gcvH, Glycine cleavage system H protein, Vibrio parahaemolyticus

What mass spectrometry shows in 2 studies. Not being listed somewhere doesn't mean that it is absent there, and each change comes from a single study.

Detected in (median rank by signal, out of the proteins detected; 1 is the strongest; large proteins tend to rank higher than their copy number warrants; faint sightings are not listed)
• cultured cells — rank 290 of 2200 (1 study)
• biofilm — rank 400 of 1600 (1 study)

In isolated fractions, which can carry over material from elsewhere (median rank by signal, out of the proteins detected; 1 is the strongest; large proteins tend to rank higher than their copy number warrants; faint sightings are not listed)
• cultured cells, culture medium — rank 190 of 790 (1 study)

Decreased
• hcp2 deletion (T6SS2 inactive) vs wild type — proteins secreted into the culture medium by Vibrio parahaemolyticus BB22OP grown in marine LB (3% NaCl) — 2.2x (n=3)